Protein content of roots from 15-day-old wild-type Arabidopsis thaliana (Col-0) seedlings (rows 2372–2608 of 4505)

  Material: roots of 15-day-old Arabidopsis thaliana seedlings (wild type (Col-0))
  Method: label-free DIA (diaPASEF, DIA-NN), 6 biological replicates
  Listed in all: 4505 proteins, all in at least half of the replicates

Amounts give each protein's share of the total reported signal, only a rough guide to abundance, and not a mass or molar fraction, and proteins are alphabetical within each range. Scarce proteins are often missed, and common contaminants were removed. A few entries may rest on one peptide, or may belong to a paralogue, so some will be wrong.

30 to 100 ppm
  AATP1 ADP,ATP carrier protein 1, chloroplastic [Q39002]
  ABCB1 ABC transporter B family member 1 [Q9ZR72]
  ABCB21 ABC transporter B family member 21 [Q9M1Q9]
  ABCG33 ABC transporter G family member 33 [Q9ZUT8]
  ACA2 Calcium-transporting ATPase 2, plasma membrane-type [O81108]
  ACER Alkaline ceramidase [Q94IB9]
  AFB2 Protein AUXIN SIGNALING F-BOX 2 [Q9LW29]
  AGD8 Probable ADP-ribosylation factor GTPase-activating protein AGD8 [Q8H100]
  AGM1 Arabinogalactan O-methyltransferase 1 [Q9C7F9]
  AHASS2 Acetolactate synthase small subunit 2, chloroplastic [Q9FFF4]
  AHL4 AT-hook motif nuclear-localized protein 4 [Q9FHM5]
  AHP3 Histidine-containing phosphotransfer protein 3 [Q9SAZ5]
  ALY2 THO complex subunit 4B [Q8L719]
  ALY4 THO complex subunit 4D [Q6NQ72]
  AP5M AP-5 complex subunit mu [Q8W0Z6]
  APUM5 Pumilio homolog 5 [Q9LJX4]
  ARAD1 Probable arabinosyltransferase ARAD1 [Q6DBG8]
  ARD2 Acireductone dioxygenase 2 [Q8GXE2]
  ARID3 AT-rich interactive domain-containing protein 3 [Q940Y3]
  ARP7 Actin-related protein 7 [Q8L4Y5]
  ASP4 Aspartate aminotransferase, cytoplasmic isozyme 2 [P46646]
  At1g02370 Pentatricopeptide repeat-containing protein At1g02370, mitochondrial [Q9FZ24]
  At1g06620 1-aminocyclopropane-1-carboxylate oxidase homolog 1 [Q84MB3]
  At1g06840 Probable LRR receptor-like serine/threonine-protein kinase At1g06840 [C0LGD7]
  At1g08370 mRNA-decapping enzyme-like protein [Q9SJF3]
  At1g14010 Transmembrane emp24 domain-containing protein p24delta7 [Q8GYG1]
  At1g14650 Probable splicing factor 3A subunit 1 [Q8RXF1]
  At1g28580 GDSL esterase/lipase At1g28580 [Q9FXJ2]
  At1g30570 Probable receptor-like protein kinase At1g30570 [Q9SA72]
  At1g50920 Nucleolar GTP-binding protein 1 [Q9C6I8]
  At1g53070 Lectin-like protein At1g53070 [Q9LNN2]
  At1g66530 Arginine--tRNA ligase, cytoplasmic [Q9C713]
  At1g67280 Probable lactoylglutathione lyase, chloroplastic [Q8W593]
  At1g68650 GDT1-like protein 5 [Q9SX28]
  At1g75680 Endoglucanase 10 [Q8LCP6]
  At1g77330 1-aminocyclopropane-1-carboxylate oxidase 5 [Q0WPW4]
  At1g78830 EP1-like glycoprotein 2 [Q9ZVA2]
  At2g17340 Damage-control phosphatase At2g17340 [Q949P3]
  At2g20280 Zinc finger CCCH domain-containing protein 21 [Q9SK74]
  At2g37500 Arginine biosynthesis bifunctional protein ArgJ, chloroplastic [Q9ZUR7]
  At3g02320 tRNA (guanine(26)-N(2))-dimethyltransferase 2 [Q9SRU7]
  At3g07690 Glycerol-3-phosphate dehydrogenase [NAD(+)] At3g07690, cytosolic [Q9S785]
  At3g46220 E3 UFM1-protein ligase 1 homolog [Q9LX73]
  At3g58140 Phenylalanine--tRNA ligase, chloroplastic/mitochondrial [Q94K73]
  At4g09670 Uncharacterized oxidoreductase At4g09670 [Q9SZ83]
  At4g31810 Small ribosomal subunit protein mS47 [Q8RXN4]
  At4g32940 Vacuolar-processing enzyme gamma-isozyme [Q39119]
  At5g06060 Tropinone reductase homolog At5g06060 [Q9LHT0]
  At5g06830 CDK5RAP3 protein homolog [Q9FG23]
  At5g12190 Splicing factor 3B subunit 6-like protein [Q9FMP4]
  At5g17730 AAA-ATPase At5g17730 [Q9FN78]
  At5g35200 Putative clathrin assembly protein At5g35200 [Q9LHS0]
  At5g64460 Phosphoglycerate mutase-like protein 1 [Q9FGF0]
  ATS3B Embryo-specific protein ATS3B [Q6NPM5]
  AXR1 NEDD8-activating enzyme E1 regulatory subunit AXR1 [P42744]
  BCA5 Beta carbonic anhydrase 5, chloroplastic [Q94CE3]
  BGLU26 Beta-glucosidase 26, peroxisomal [O64883]
  BGLU42 Beta-glucosidase 42 [Q9FIW4]
  BGLU46 Beta-glucosidase 46 [O80690]
  BON2 Protein BONZAI 2 [Q5S1W2]
  BRR2C DExH-box ATP-dependent RNA helicase DExH14 [Q9FNQ1]
  BSL1 Serine/threonine-protein phosphatase BSL1 [Q8L7U5]
  CAND7 Protein CANDIDATE G-PROTEIN COUPLED RECEPTOR 7 [F4JY11]
  CARK1 Receptor-like cytoplasmic kinase 1 [Q9LUT0]
  CDKF-1 Cyclin-dependent kinase F-1 [O80345]
  CHY1 3-hydroxyisobutyryl-CoA hydrolase 1 [Q9LKJ1]
  CKA1 Casein kinase II subunit alpha-1 [Q08467]
  CLMP1 Protein CLMP1 [O48802]
  CLPT2 ATP-dependent Clp protease ATP-binding subunit CLPT2, chloroplastic [Q8GW78]
  CLPX2 CLP protease regulatory subunit CLPX2, mitochondrial [F4K7F6]
  CP29A 29 kDa ribonucleoprotein, chloroplastic [Q43349]
  CPK1 Calcium-dependent protein kinase 1 [Q06850]
  CPK32 Calcium-dependent protein kinase 32 [Q6NLQ6]
  CPK6 Calcium-dependent protein kinase 6 [Q38872]
  CPL1 RNA polymerase II C-terminal domain phosphatase-like 1 [Q5YDB6]
  CRTISO Prolycopene isomerase, chloroplastic [Q9M9Y8]
  CSN5A COP9 signalosome complex subunit 5a [Q8LAZ7]
  CUL2 Cullin-2 [Q9SRZ0]
  CYP71A19 Cytochrome P450 71A19 [Q9T0K0]
  CYP71B2 Cytochrome P450 71B2 [O65788]
  CYSTM9 Protein CYSTEINE-RICH TRANSMEMBRANE MODULE 9 [Q9LHJ3]
  CYTC-2 Cytochrome c-2 [Q9T0G2]
  DAPB1 4-hydroxy-tetrahydrodipicolinate reductase 1, chloroplastic [O80574]
  DRP3B Dynamin-related protein 3B [Q8LFT2]
  EBM Mannosylglycoprotein endo-beta-mannosidase [Q75W54]
  ECA1 Calcium-transporting ATPase 1, endoplasmic reticulum-type [P92939]
  ECR1 NEDD8-activating enzyme E1 catalytic subunit [O65041]
  ENO3 Cytosolic enolase 3 [Q9ZW34]
  ERD15 Protein EARLY RESPONSIVE TO DEHYDRATION 15 [Q39096]
  ETFA Electron transfer flavoprotein subunit alpha, mitochondrial [Q9C6I6]
  EXPA1 Expansin-A1 [Q9C554]
  F6'H1 Feruloyl CoA ortho-hydroxylase 1 [Q9LHN8]
  FBA4 Fructose-bisphosphate aldolase 4, cytosolic [F4KGQ0]
  FLA2 Fasciclin-like arabinogalactan protein 2 [Q9SU13]
  FMOGS-OX5 Flavin-containing monooxygenase FMO GS-OX5 [A8MRX0]
  FREE1 Protein FREE1 [Q9ASS2]
  GAE6 UDP-glucuronate 4-epimerase 6 [Q9LIS3]
  GGH3 Probable gamma-glutamyl hydrolase 3 [Q9ZV85]
  GLCAK1 Glucuronokinase 1 [Q93ZC9]
  GLDH L-galactono-1,4-lactone dehydrogenase, mitochondrial [Q9SU56]
  GPAT8 Probable glycerol-3-phosphate acyltransferase 8 [Q5XF03]
  gpmA2 2,3-bisphosphoglycerate-dependent phosphoglycerate mutase 2 [F4I8M8]
  GSTU5 Glutathione S-transferase U5 [P46421]
  HMGB4 High mobility group B protein 4 [Q42344]
  HNL Alpha-hydroxynitrile lyase [Q9LFT6]
  HSP70-15 Heat shock 70 kDa protein 15 [F4HQD4]
  IPUT1 Inositol phosphorylceramide glucuronosyltransferase 1 [Q8GWB7]
  IQD32 Protein IQ-DOMAIN 32 [Q9FXI5]
  JAR1 Jasmonoyl--L-amino acid synthetase JAR1 [Q9SKE2]
  KAT5 3-ketoacyl-CoA thiolase 5, peroxisomal [Q570C8]
  KCS9 3-ketoacyl-CoA synthase 9 [Q9SIX1]
  KEA1 K(+) efflux antiporter 1, chloroplastic [Q9ZTZ7]
  KIN10A Kinesin-like protein KIN-10A [Q8VWI7]
  KIN12 SNF1-related protein kinase catalytic subunit alpha KIN12 [Q9FLZ3]
  LARP1A La-related protein 1A [Q940X9]
  LECRK41 L-type lectin-domain containing receptor kinase IV.1 [O80939]
  LHCB5 Chlorophyll a-b binding protein CP26, chloroplastic [Q9XF89]
  LRX3 Leucine-rich repeat extensin-like protein 3 [Q9T0K5]
  LSM4 Sm-like protein LSM4 [F4K4E3]
  MAP1A Methionine aminopeptidase 1A [Q9SLN5]
  MAP65-1 65-kDa microtubule-associated protein 1 [Q9FLP0]
  MCCA Methylcrotonoyl-CoA carboxylase subunit alpha, mitochondrial [Q42523]
  MEBL Membrane protein of ER body-like protein [Q8LPT3]
  Mge1 GrpE protein homolog 1, mitochondrial [Q9FLP3]
  MIC10 MICOS complex subunit MIC10 [Q8LAJ9]
  MIP3 Sec1 family domain-containing protein MIP3 [F4IP69]
  MPK11 Mitogen-activated protein kinase 11 [Q9LMM5]
  MRF1 MA3 DOMAIN-CONTAINING TRANSLATION REGULATORY FACTOR 1 [Q94BR1]
  MSI1 Histone-binding protein MSI1 [O22467]
  MSI2 WD-40 repeat-containing protein MSI2 [O22468]
  MSR2 Protein MANNAN SYNTHESIS-RELATED 2 [Q0WPA5]
  MSSP2 Monosaccharide-sensing protein 2 [Q8LPQ8]
  NADKC Calmodulin calcium-dependent NAD kinase [Q0WUY1]
  NAT6 Nucleobase-ascorbate transporter 6 [Q27GI3]
  NIFU4 NifU-like protein 4, mitochondrial [Q9LIG6]
  NUDT1 Nudix hydrolase 1 [Q9CA40]
  NUDT7 Nudix hydrolase 7 [Q9SU14]
  NUP155 Nuclear pore complex protein NUP155 [F4HXV6]
  OEP61 Outer envelope protein 61 [B7ZWR6]
  OEP80 Outer envelope protein 80, chloroplastic [Q9C5J8]
  OMR1 Threonine dehydratase biosynthetic, chloroplastic [Q9ZSS6]
  OTU1 OVARIAN TUMOR DOMAIN-containing deubiquitinating enzyme 1 [Q8LG98]
  P2 NADP-dependent alkenal double bond reductase P2 [Q39173]
  P4H4 Probable prolyl 4-hydroxylase 4 [Q8LAN3]
  PA200 Proteasome activator subunit 4 [F4JC97]
  PAD2 Proteasome subunit alpha type-7-B [O24616]
  PANK2 Pantothenate kinase 2 [Q8L5Y9]
  PAO5 Probable polyamine oxidase 5 [Q9SU79]
  PAS2 Very-long-chain (3R)-3-hydroxyacyl-CoA dehydratase PASTICCINO 2 [Q8VZB2]
  PAT1 Anthranilate phosphoribosyltransferase, chloroplastic [Q02166]
  PATROL1 Protein unc-13 homolog [Q8RX56]
  PBE2 Proteasome subunit beta type-5-B [Q9LIP2]
  PBL12 Probable serine/threonine-protein kinase PBL12 [O64842]
  PDAT1 Phospholipid:diacylglycerol acyltransferase 1 [Q9FNA9]
  PDX12 Pyridoxal 5'-phosphate synthase-like subunit PDX1.2 [Q9ZNR6]
  PER47 Peroxidase 47 [Q9SZB9]
  PER73 Peroxidase 73 [Q43873]
  PERK1 Proline-rich receptor-like protein kinase PERK1 [Q9LV48]
  PEX22 Peroxisome biogenesis protein 22 [Q9LSX7]
  PFK1 ATP-dependent 6-phosphofructokinase 1 [Q9M0F9]
  PMD1 Peroxisomal and mitochondrial division factor 1 [Q9LXR8]
  PME28 Putative pectinesterase/pectinesterase inhibitor 28 [Q3E8Z8]
  PMP22 Peroxisomal membrane protein PMP22 [Q9ZS51]
  PNM1 Small ribosomal subunit protein mL104 (rPPR9) [Q9FME4]
  PP2AA3 Serine/threonine-protein phosphatase 2A 65 kDa regulatory subunit A gamma isoform [Q38951]
  PPD5 PsbP domain-containing protein 5, chloroplastic [P82715]
  PUMY Pseudouridine-5'-phosphate glycosidase [Q84K35]
  PUX8 Plant UBX domain-containing protein 8 [F4JPR7]
  QS Quinolinate synthase, chloroplastic [Q9FGS4]
  QUA3 Probable pectin methyltransferase QUA3 [Q93W95]
  RAD23B Ubiquitin receptor RAD23b [Q84L33]
  RBP47B' Polyadenylate-binding protein RBP47B' [Q8VXZ9]
  RER1A Protein RER1A [O48670]
  RGTB1 Geranylgeranyl transferase type-2 subunit beta 1 [Q84J75]
  RIBA1 Bifunctional riboflavin biosynthesis protein RIBA 1, chloroplastic [P47924]
  RICE2 Protein RISC-INTERACTING CLEARING 3'-5' EXORIBONUCLEASE 2 [Q9FNG3]
  RNU1 U1 small nuclear ribonucleoprotein 70 kDa [Q42404]
  RPS9C Small ribosomal subunit protein uS4y [Q9FLF0]
  RPS9M Small ribosomal subunit protein uS9m [Q8L6Z4]
  RS2Z33 Serine/arginine-rich splicing factor RS2Z33 [Q8VYA5]
  RS31 Serine/arginine-rich splicing factor RS31 [P92964]
  SAC8 Phosphoinositide phosphatase SAC8 [Q96328]
  SBT4.11 Subtilisin-like protease SBT4.11 [Q9FIG1]
  SCAB2 Stomatal closure-related actin-binding protein 2 [F4IIZ9]
  SCE1 SUMO-conjugating enzyme SCE1 [Q42551]
  SCPL32 Serine carboxypeptidase-like 32 [Q4PSY2]
  SCPL48 Serine carboxypeptidase-like 48 [Q56WF8]
  SCY1 Preprotein translocase subunit SCY1, chloroplastic [Q38885]
  SDR3a Short-chain dehydrogenase reductase 3a [O80713]
  SMD3A Small nuclear ribonucleoprotein SmD3a [Q9S7E6]
  SNF4 Sucrose nonfermenting 4-like protein [Q944A6]
  SRC2 Protein SRC2 homolog [O04023]
  SRK2G Serine/threonine-protein kinase SRK2G [P43292]
  SS1 Starch synthase 1, chloroplastic/amyloplastic [Q9FNF2]
  SSL3 Protein STRICTOSIDINE SYNTHASE-LIKE 3 [Q8VWF6]
  STY13 Serine/threonine-protein kinase STY13 [Q9ZQ31]
  SUC1 Sucrose transport protein SUC1 [Q39232]
  SYP121 Syntaxin-121 [Q9ZSD4]
  TFCE Tubulin-folding cofactor E [Q8GRL7]
  THAL Protein THALLO [Q8L3P4]
  TIC Protein TIME FOR COFFEE [Q94KE2]
  TIC21 Protein TIC 21, chloroplastic [Q9SHU7]
  TIM17-2 Mitochondrial import inner membrane translocase subunit TIM17-2 [Q9SP35]
  TIM44-2 Mitochondrial import inner membrane translocase subunit TIM44-2 [Q5XF06]
  TOL2 TOM1-like protein 2 [Q9LNC6]
  TOL9 TOM1-like protein 9 [Q8L860]
  TOM2A Tobamovirus multiplication protein 2A [Q9C5W7]
  TOPP2 Serine/threonine-protein phosphatase PP1 isozyme 2 [P48482]
  TPK1 Thiamine pyrophosphokinase 1 [B9DGU7]
  TRS120 Trafficking protein particle complex II-specific subunit 120 homolog [Q9FY61]
  TRS130 Trafficking protein particle complex II-specific subunit 130 homolog [F4K0C4]
  TRX9 Thioredoxin H9 [Q9C9Y6]
  U1A U1 small nuclear ribonucleoprotein A [Q39244]
  UBC1 Ubiquitin-conjugating enzyme E2 1 [P25865]
  UBC30 Ubiquitin-conjugating enzyme E2 30 [Q9FKT3]
  UBP1A Oligouridylate-binding protein 1A [Q9SYG4]
  UEV1C Ubiquitin-conjugating enzyme E2 variant 1C [Q9SJ44]
  UGE1 Bifunctional UDP-glucose 4-epimerase and UDP-xylose 4-epimerase 1 [Q42605]
  UGT72E2 UDP-glycosyltransferase 72E2 [Q9LVR1]
  UGT74C1 UDP-glycosyltransferase 74C1 [Q9SKC1]
  UGT75B1 UDP-glycosyltransferase 75B1 [Q9LR44]
  UGT79B2 UDP-glycosyltransferase 79B2 [Q9T080]
  UGT80A2 Sterol 3-beta-glucosyltransferase UGT80A2 [Q9M8Z7]
  UGT85A1 UDP-glycosyltransferase 85A1 [Q9SK82]
  UKL5 Uridine kinase-like protein 5 [Q9LTY6]
  VAC14 Protein VAC14 homolog [Q9ZU97]
  VAMP711 Vesicle-associated membrane protein 711 [O49377]
  VAMP726 Putative vesicle-associated membrane protein 726 [Q9MAS5]
  VTL5 Vacuolar iron transporter homolog 2.1 [Q9LSF6]
  WDR12 Ribosome biogenesis protein WDR12 homolog [Q9LF27]
  XCP2 Cysteine protease XCP2 [Q9LM66]
  XI-G Myosin-13 [F4IUG9]
  XI-K Myosin-17 [F4K5J1]
  XPO1B Protein EXPORTIN 1B [F4IZR5]
  XTH18 Probable xyloglucan endotransglucosylase/hydrolase protein 18 [Q9M0D2]
  XXT5 Probable xyloglucan 6-xylosyltransferase 5 [Q9CA75]
  YIP4B Protein YIP4b [Q93VH1]